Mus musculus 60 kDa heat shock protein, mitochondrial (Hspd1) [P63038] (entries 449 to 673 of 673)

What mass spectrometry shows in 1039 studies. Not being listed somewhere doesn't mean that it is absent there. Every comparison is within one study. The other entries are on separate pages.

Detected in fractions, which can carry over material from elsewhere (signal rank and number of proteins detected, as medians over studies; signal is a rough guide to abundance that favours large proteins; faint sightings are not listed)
E0771 LM2 cells, plasma membrane | #76 of 3300 (1 study)
brain, membranes | #80 of 3700 (4 studies, 45 to 240)
gastrocnemius muscle, soluble fraction | #90 of 4300 (1 study)
forebrain, integral membranes | #62 of 1900 (1 study)
RAW264.7 cells, phagosomes | #79 of 2800 (1 study)
embryonic stem cells, cell surface | #50 of 1000 (1 study)
brain and spinal cord, myelin | #100 of 4400 (1 study)
heart, mitochondria | #48 of 890 (16 studies, middle half 25 to 78)
heart, membranes | #110 of 3800 (2 studies, 41 to 180)
liver, post-nuclear supernatant | #110 of 3800 (1 study)
skeletal muscle, cytosol | #71 of 1500 (1 study)
Matrigel, extracellular matrix | #41 of 460 (1 study)
hippocampus, P2 membrane fraction | #100 of 2900 (1 study)
B16-F10 cells, extracellular vesicles | #77 of 1500 (1 study)
bone marrow-derived dendritic cells, phagosomes | #95 of 2300 (1 study)
primary hepatocytes, culture medium | #110 of 2900 (1 study)
lung, soluble fraction | #90 of 1900 (1 study)
striatum, synaptic membranes | #110 of 2700 (2 studies, 100 to 110)
striatum, crude synaptosomes | #60 of 830 (1 study)
dental epithelium, nucleus | #96 of 2000 (1 study)
inferior colliculus, synaptosome-enriched P2 fraction | #150 of 4700 (1 study)
liver, extracellular vesicles | #84 of 1400 (1 study)
urinary bladder, integral membranes | #99 of 1800 (1 study)
4T1 cells, extracellular vesicles | #77 of 1100 (1 study)
lung, insoluble fraction | #110 of 2000 (1 study)
induced regulatory T cells, cell surface | #120 of 2400 (1 study)
Renca cells, extracellular vesicles | #72 of 840 (1 study)
brain microvessels, microvascular fragments | #240 of 9100 (1 study)
pancreatic cancer cells, cell surface | #61 of 590 (1 study)
brain, nucleus | #140 of 3100 (1 study)
pancreas, extracellular matrix-enriched fraction | #88 of 1200 (1 study)
hippocampus, cytosol | #230 of 7800 (1 study)
liver, nucleus | #140 of 2800 (1 study)
gonadal white adipocytes, culture medium | #230 of 6900 (1 study)
cerebral cortex, cytosol | #250 of 8200 (1 study)
neocortex, 80S ribosomes | #140 of 2200 (1 study)
retina, membranes | #170 of 2600 (2 studies, 94 to 240)
heart, decellularized extracellular matrix | #170 of 2600 (1 study)
skeletal muscle, integral membranes | #110 of 1100 (1 study)
hepatocytes, culture medium | #120 of 1400 (1 study)
TKE2 cells, extracellular vesicles | #120 of 1200 (1 study)
bone marrow-derived macrophages, phagosomes | #160 of 2100 (1 study)
small intestinal epithelial cells, cytosol | #240 of 4900 (1 study)
retina outer nuclear layer, outer nuclear layer | #200 of 3200 (1 study)
hepatic stellate cells, cytosol | #200 of 3100 (1 study)
hippocampus, autophagic vesicles | #150 of 1800 (1 study)
Tm1 cells, culture medium | #110 of 940 (1 study)
3T3-J2 fibroblasts, culture medium | #120 of 1100 (1 study)
lung, nuclear extract | #310 of 7400 (1 study)
small intestine, extracellular vesicles | #110 of 900 (1 study)
bone marrow c-Kit+ cells, culture medium | #120 of 1000 (1 study)
Melan-a cells, culture medium | #110 of 850 (1 study)
hippocampus, soluble fraction | #150 of 1500 (1 study)
placenta, extracellular vesicles | #140 of 1200 (1 study)
lung, integral membranes | #200 of 2200 (1 study)
epiblast stem cells, chromatin | #280 of 4000 (1 study)
spinal cord, insoluble fraction | #270 of 3800 (1 study)
cortical neurons, membranes | #200 of 1900 (1 study)
iKras PDAC cells, RNA-bound proteins (OOPS interface) | #210 of 2200 (1 study)
8661 pancreatic cancer cells, culture medium | #230 of 2600 (1 study)
cortical cultures, culture medium | #230 of 2500 (1 study)
brain, amyloid plaques | #120 of 610 (1 study)
cortical cultures, culture medium (Mus musculus with Human alphaherpesvirus 1) | #240 of 2600 (1 study)
kidney, integral membranes | #200 of 1700 (1 study)
neocortex, polysomes | #220 of 2000 (1 study)
embryonic stem cells, mitotic chromosomes | #270 of 3100 (1 study)
tail tendon, soluble fraction | #250 of 2600 (1 study)
brain endothelial cells, culture medium | #220 of 2000 (1 study)
triceps brachii muscle, myofibrillar fraction | #110 of 460 (1 study)
skeletal muscle, soluble fraction | #280 of 3100 (1 study)
embryonic stem cells, acid-extracted histones | #180 of 1200 (1 study)
bronchoalveolar lavage fluid, extracellular vesicles | #98 of 330 (1 study)
blood plasma, extracellular vesicles | #220 of 1500 (1 study)
embryonic stem cells, ribosome pellet | #150 of 730 (1 study)
sciatic nerve, myelin | #180 of 1000 (1 study)
cytotoxic T cells, culture medium | #190 of 1000 (1 study)
C2C12 cells, nucleus | #460 of 5800 (1 study)
B16-F1 cells, extracellular vesicles | #230 of 1500 (1 study)
M1 myeloid leukemia cells, cell surface | #180 of 800 (1 study)
heart, integral membranes | #200 of 1100 (1 study)
early differentiated embryonic stem cells, chromatin | #410 of 4200 (1 study)
bone marrow neutrophils, neutrophil extracellular traps (Mus musculus with SFTS virus) | #420 of 4200 (1 study)
pancreatic cancer cells, culture medium | #350 of 2800 (1 study)
skeletal muscle, myofibrillar fraction | #220 of 1100 (1 study)
testis, 80S ribosomes | #250 of 1400 (1 study)
T-cell blasts, exosomes | #390 of 3100 (1 study)
Neuro-2a cells, insoluble fraction | #200 of 800 (1 study)
SCLC cells, extracellular vesicles | #340 of 2300 (1 study)
MC3T3-E1 cells, matrix vesicles | #300 of 1600 (1 study)
embryonic stem cells, ribosome-associated proteins | #200 of 730 (1 study)
B16-F1R2 cells, extracellular vesicles | #290 of 1500 (1 study)
brain, extracellular vesicles | #350 of 2100 (1 study)
cancer-associated fibroblasts, culture medium | #460 of 3400 (1 study)
brain, myelin | #320 of 1600 (1 study)
adipocytes, extracellular vesicles | #330 of 1800 (1 study)
embryonic fibroblasts, chromatin gradient fraction 4 | #350 of 1900 (1 study)
bone marrow-derived macrophages, culture medium | #280 of 1200 (1 study)
pluripotent stem cells, chromatin | #640 of 5600 (1 study)
T-cell blasts, T-cell immunological synaptosomes | #500 of 3300 (1 study)
reprogrammed hepatocytes, culture medium | #360 of 1700 (1 study)
embryonic fibroblasts, chromatin gradient fraction 2 | #380 of 1900 (1 study)
9091 pancreatic cancer cells, culture medium | #460 of 2700 (1 study)
C2C12 myotubes, culture medium | #320 of 1200 (1 study)
B16-F10 cells, protein aggregates | #340 of 1400 (1 study)
MC38 cells, culture medium | #410 of 1800 (1 study)
mesothelial cells, cytosol | #700 of 4200 (1 study)
astrocytes, culture medium | #640 of 3400 (1 study)
brain endothelial cells, extracellular vesicles | #830 of 4900 (1 study)
bone marrow, cytoplasm | #1200 of 7300 (1 study)
spleen, integral membranes | #640 of 2200 (1 study)
embryonic stem cells, chromatin | #1100 of 6100 (2 studies, 850 to 1400)

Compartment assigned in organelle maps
mitochondrion | cortical neurons, primary neurons, liver, E14TG2a cells, RAW264.7 cells

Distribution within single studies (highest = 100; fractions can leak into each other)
blastocyst 100, morula 77, 8-cell embryo 68, 4-cell embryo 64, down to germinal vesicle oocytes 48
right ventricle 100, left ventricle 100, left atrium 54, right atrium 46
kidney 100, liver 88, brain 48
kidney 100, lung 26, thymus 11, spleen 10
liver nucleus 100, brain nucleus 75, liver pericentric heterochromatin 2, brain pericentric heterochromatin 1
skeletal muscle 100, muscle-tendon junction 85, tendon 50
BV-2 cells 100, cultured microglia 36, microglia 23
kidney 100, liver 88, brain 37
liver 100, kidney 85, heart 70, subcutaneous white adipose tissue 34, down to bone marrow 12
dorsal spinal cord 100, dorsal root ganglion 65, sciatic nerve 54, paw skin 37
fractions of 4T1 cells: blebbisomes 100, 2800 g pellet 68, motile vesicles 50, large extracellular vesicles 14, down to small extracellular vesicles 1

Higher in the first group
adipocyte-derived extracellular vesicles from epididymal white adipose tissue of male C57BL/6J mice, isolated by size-exclusion chromatography; obese vs lean mice, SEC-isolated AdEVs: quantified only in obese SEC (n=4)
primary B cells from mouse lymph nodes, activated in culture; LPS + IL-4 stimulation vs naive: 1.6-fold (n=3)
primary B cells from mouse lymph nodes; activated vs naive: 2.5-fold (n=3)
CD19+ B cells sorted from lymph nodes of adult C57BL/6 mice; LPS and IL-4 (24 h) vs naive: 1.8-fold (n=3)
splenic CD23+ B cells from mice, purified and stimulated in vitro; TLR9 ligand added vs none, in wild-type B cells stimulated with anti-IgM and anti-CD40: 1.3-fold (n=4)
splenic CD23+ B cells from mice, purified and stimulated in vitro; TLR9 ligand added vs none, in Rock1 knockout B cells stimulated with anti-IgM and anti-CD40: 1.4-fold (n=4)
B cells purified from lymph nodes of adult C57BL/6 mice; anti-CD40 + IL-4 (40 h) vs naive: 1.6-fold (n=3)
B cells purified from lymph nodes of adult C57BL/6 mice; anti-IgM (40 h) vs naive: 2.2-fold (n=3)
B cells purified from lymph nodes of adult C57BL/6 mice; anti-IgM + anti-CD40 (40 h) vs naive: 2.5-fold (n=3)
B cells purified from lymph nodes of adult C57BL/6 mice; anti-IgM + anti-CD40 + IL-4 (40 h) vs naive: 2.5-fold (n=3)
B cells purified from lymph nodes of adult C57BL/6 mice; anti-IgM + IL-4 (40 h) vs naive: 1.8-fold (n=3)
flow-sorted bone marrow neutrophils of adult mice; Candida albicans infection (5 days) vs PBS injection: 2.4-fold (n=3)
brain of C57BL/6J mice; 4 weeks vs 1 week of age: 1.8-fold (n=9)
brown adipose tissue of mice; 12 weeks high-fat diet vs chow diet, in wild type: 1.4-fold (n=4)
CD8+ T cells from wild-type mice; CD3/CD28 stimulation for 48 h vs not stimulated, Foxk1 knockout: 1.9-fold (n=4)
decellularized extracellular matrix of colon from mice; DSS colitis day 10 vs healthy: 3.6-fold (n=5)
decellularized extracellular matrix of colon from mice; DSS colitis day 38 vs healthy: 4.3-fold (n=5)
mouse embryonic fibroblasts and early iPSC colonies during reprogramming with Yamanaka factors; CYLD-deficient vs wild-type, day 4 of reprogramming: 1.8-fold (n=3)
mouse embryonic fibroblasts and early iPSC colonies during reprogramming with Yamanaka factors; day 3 vs day 0 of reprogramming, wild-type: 1.6-fold (n=3)
immortalized mouse embryonic fibroblasts; Lonp1 siRNA knockdown (48 h) vs non-targeting siRNA: 1.6-fold (n=3)
immortalized mouse embryonic fibroblasts; Clpp knockout plus Lonp1 knockdown vs control: 1.8-fold (n=3)
immortalized mouse embryonic fibroblasts; Lonp1 siRNA knockdown vs non-targeting siRNA, both in Clpp knockout cells: 1.6-fold (n=3)
gastrocnemius muscle of adult male mice; COX10 knockout vs wild type: 1.8-fold (n=3)
ultrapure mitochondria isolated from hearts of 17-week-old mice; Ssbp1 knockout vs control: 2.1-fold (n=5)
Percoll-purified mitochondria from hearts of mice; Tfam knockout vs control: 1.6-fold (n=2)
heart tissue of mice; Barth syndrome model vs wild type, both given solvent: 2.5-fold (n=3)
mouse HL-1 cardiomyocyte cells; hypoxia (10% O2) 24 h vs normoxia: 1.5-fold (n=3)
mouse HL-1 cardiomyocyte cells; hypoxia (10% O2) 48 h vs normoxia: 1.6-fold (n=3)
kidney of C57BL/6J mice; 4 weeks vs 1 week of age: 2.3-fold (n=10)
mitochondria isolated from liver of adult C3H/HeJ mice; DEN-induced tumor vs saline-treated liver: 1.5-fold (n=8)
liver tissue of adult male C57BL/6N mice on a high-fat diet; IMT vs vehicle, both on a high-fat diet: 1.7-fold (n=3)
liver of mice; liver-specific Lonp1 knockout vs wild type: 1.7-fold (n=3)
naive CD4+ T cells purified from spleens of mice; 24 h activation with anti-CD3/CD28 vs resting, young mice: 2.7-fold (n=3)
primary hepatocytes isolated from liver of adult male C57BL/6NTac mice and 2D-cultured vs liver of adult male C57BL/6NTac mice; 24 h 2D culture of primary hepatocytes vs whole liver: 2.2-fold (n=8)
YFP-high sorted Purkinje neurons of mice; Mfn2 knockout vs control, at 8 weeks: 1.5-fold (n=3)
flow-sorted splenic CD4+ T cells from Plasmodium chabaudi-infected mice at day 6 of infection; activated (CD11a-positive) vs control (CD11a-negative) CD4+ T cells, in P2rx7 knockout mice: 1.5-fold (n=3)
subcutaneous white adipose tissue of male C57BL/6J mice; cold (5 °C) vs thermoneutral (30 °C), 3 weeks: 3-fold (n=5)
testis of 11-month-old male mice; human aromatase overexpression (AROM+) vs wild type: 2.3-fold (n=3)
white adipose tissue of mice; 5% protein vs 20% protein diet, both high-carbohydrate, wild type: 1.9-fold (n=4)

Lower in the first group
conditioned medium of lethally irradiated mouse 3T3-J2 fibroblast feeder cells; low-quality vs standard-quality feeder layer, medium at 6 h: 1.7-fold (n=3)
3T3-L1 adipocytes differentiated in culture; Lactobacillus reuteri lysate vs untreated, day 8 of differentiation: 1.9-fold (n=4)
brain of mice; aged vs postnatal day 25: 2.5-fold (n=3)
bronchoalveolar lavage fluid of mice; LPS (48 h) vs unchallenged, mannose receptor knockout mice: 1.8-fold
naive CD4 T cells sorted from lymph nodes of mice; Cct8 knockout vs wild type, resting: 1.6-fold (n=3)
in vitro activated cytotoxic T lymphocytes from mouse, maintained in IL-2; Usp30 knockout vs wild type, IL-2 maintained: 3-fold (n=4)
in vitro activated cytotoxic T lymphocytes from mouse, maintained in IL-2; Usp30 knockout vs wild type, both restimulated with anti-CD3 for 4.5 h: 2.7-fold (n=4)
in vitro activated cytotoxic T lymphocytes from mouse, maintained in IL-2; Usp30 knockout vs wild type, both restimulated with anti-CD3 for 4.5 h plus cycloheximide: 3.2-fold (n=4)
ribosome-associated proteins enriched by RAPIDASH from mouse E14 embryonic stem cells vs ribosome-containing sucrose cushion pellet from mouse E14 embryonic stem cells; RAPIDASH eluate vs sucrose cushion pellet: 1.7-fold (n=3)
epididymal visceral white adipose tissue of mice; 4 weeks high-fat diet then 4 weeks chow vs 8 weeks regular chow: 1.7-fold (n=5)
medium conditioned for 24 h by gonadal white adipose tissue adipocytes from high-fat-diet-fed mice; medium from Atg7 knockout adipocytes vs medium from wild type adipocytes, both on high-fat diet: 1.6-fold (n=4)
hearts of mice; AAV wild-type Rbm20 vs PBS, in wild-type mice: 1.5-fold (n=4)
hearts of mice; Rbm20-R636Q homozygous (DCM) vs wild type, both given PBS: 1.4-fold (n=4)
NP-40 soluble fraction of left ventricles of 14-17 week old mice; Rbm20 P635L knock-in vs wild type: 1.4-fold (n=6)
NP-40 soluble fraction of left ventricles of 14-17 week old mice; Rbm20 R636Q knock-in vs wild type: 1.4-fold (n=6)
immortalized bone-marrow-derived macrophages from mice; Pam3CSK4 priming then transfected lipid IVa vs untreated: 1.8-fold (n=3)
kidney of adult mice; unilateral ureteral obstruction vs sham operation: 3.8-fold (n=5)
whole lenses of postnatal day 1 C57BL/6J mice vs whole lenses of embryonic day 15.5 C57BL/6J mice; postnatal day 1 vs embryonic day 15.5, wild type: 1.8-fold (n=3)
whole lenses of postnatal day 30 C57BL/6J mice vs whole lenses of postnatal day 1 C57BL/6J mice; postnatal day 30 vs postnatal day 1, wild type: 1.7-fold (n=3)
liver of C57BL/6N-background mice; Apc/Smad4 intestinal cancer cachexia vs wild-type littermates, males: 1.3-fold (n=2)
liver of BALB/c nude mice; SEKI melanoma xenograft cachexia vs tumour-free controls, females: 1.3-fold (n=2)
decellularized and ECM-enriched liver of C57BL/6 mice; MC38 liver metastases vs intact liver: 1.9-fold (n=4)
liver of 1-year-old mice; Fbxl4 knockout vs wild type: 1.6-fold (n=3)
livers of adult female mice after 24 h fasting; hepatocyte Tsc1 knockout with RagA GTP vs wild type: 1.4-fold (n=4)
quiescent primary lung fibroblasts from mice, grown to confluence in culture; 32 °C vs 37 °C, both in 350 mOsm/l medium: 1.5-fold (n=2)
matrix vesicles isolated from extracellular matrix of MC3T3-E1 mouse osteoblast cultures; day 21 vs day 7 of osteogenic differentiation: 1.4-fold (n=3)
SILAC heavy-labelled mouse MIN6 insulinoma cells; lean-mouse adipocyte EVs (ultracentrifugation) vs vehicle: 1.6-fold (n=4)
oocyte-like cells (mini-oocytes) induced in culture from mouse embryonic stem cells vs fully grown oocytes collected from ovaries of mice; 4F mini-oocytes (day 21) vs in vivo fully grown oocytes: 2-fold (n=3)
oocyte-like cells (mini-oocytes) induced in culture from mouse embryonic stem cells vs fully grown oocytes collected from ovaries of mice; 8F mini-oocytes (day 21) vs in vivo fully grown oocytes: 1.7-fold (n=3)
mouse NIH/3T3 fibroblasts; cycloheximide vs control: 1.5-fold (n=4)

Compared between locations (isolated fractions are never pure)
Mus musculus 4T1 cells; big EVs vs small EVs: quantified only in big EVs (n=3)
extracellular vesicles from mouse 4T1 breast cancer cells; MoVes vs small EVs: 120-fold higher (n=3)
extracellular vesicles from mouse 4T1 breast cancer cells; MoVes vs large EVs: 3-fold higher (n=3)
Mus musculus brain; MDVs vs parental mitochondria, PINK1 wild-type: 3.1-fold higher (n=3)
Mus musculus brain; MDVs vs parental mitochondria, PINK1 knockout: 3.7-fold higher (n=3)
Mus musculus brain; pericentric heterochromatin vs whole nuclei, brain: 140-fold lower (n=3)
Mus musculus; dorsal spinal cord vs dorsal root ganglia: 1.5-fold higher (n=6)
Mus musculus; kidney vs brain: 2.1-fold higher (n=2)
Mus musculus; kidney vs brain: 2.7-fold higher (n=2)
Mus musculus nuclear extract; kidney vs liver, ZT7: 2.4-fold higher (n=3)
Mus musculus; abscess vs cortex, 4 days post infection: 1.9-fold lower (n=3)
heart tissue of mice; left atrium vs left ventricle: 1.8-fold lower (n=3)
Mus musculus; liver vs brain: 1.9-fold higher (n=2)
Mus musculus liver; pericentric heterochromatin vs whole nuclei, liver: 53-fold lower (n=3)
Mus musculus; liver vs brain: 2.4-fold higher (n=2)
Mus musculus; lung vs kidney: 4.6-fold lower (n=3)
Mus musculus nuclear extract; lung vs liver, ZT10: 5.8-fold lower (n=3)
Mus musculus; mesangial cells vs endothelial cells: 1.5-fold higher (n=5)
Mus musculus; sorted mast cells vs total peritoneal exudate cells: 1.5-fold lower (n=6)
Mus musculus; preCFU-E vs preMegE, both wild type: 1.9-fold higher (n=3)
Mus musculus; outer nuclear layer vs photoreceptor segments, in control mice: 4.9-fold lower (n=6)
heart tissue of mice; right atrium vs right ventricle: 2.1-fold lower (n=3)
Mus musculus; epithelial cell-enriched fraction vs whole jejunum tissue: 1.8-fold higher (n=9)
Mus musculus T-cell blasts; TIS vs parental cell lysate: 7.5-fold lower (n=3)
Mus musculus T-cell blasts; exosomes vs parental cell lysate: 2.9-fold lower (n=3)
Mus musculus T-cell blasts; TIS vs parental cell lysate: 3.2-fold lower (n=3)
Mus musculus T-cell blasts; exosomes vs parental cell lysate: 12-fold lower (n=3)
soleus muscle of mice, dissected into parts; tendon vs central muscle: 1.9-fold lower (n=4)
soleus muscle of mice, dissected into parts; tendon vs muscle-tendon junction: 1.7-fold lower (n=4)

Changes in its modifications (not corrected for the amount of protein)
S488 phosphorylation (P63038): mouse 3T3-L1 adipocytes differentiated in culture; dexamethasone vs untreated, both insulin-stimulated: 3.8-fold higher (n=4)
S488 phosphorylation (P63038): ULK1/ULK2 double knockout mouse embryonic fibroblasts; HBSS starvation (1 h) vs fed DMEM, in ULK1-re-expressing cells: 1.6-fold higher (n=5)
S488 phosphorylation (P63038): mouse embryonic fibroblast lysate immobilized on beads, on-bead in vitro kinase assay; wild-type ULK1 vs kinase-dead ULK1: 43-fold higher (n=3)
S70 phosphorylation (P63038): ULK1/ULK2 double knockout mouse embryonic fibroblasts; HBSS starvation (1 h) vs fed DMEM, in ULK1-re-expressing cells: 1.7-fold higher (n=5)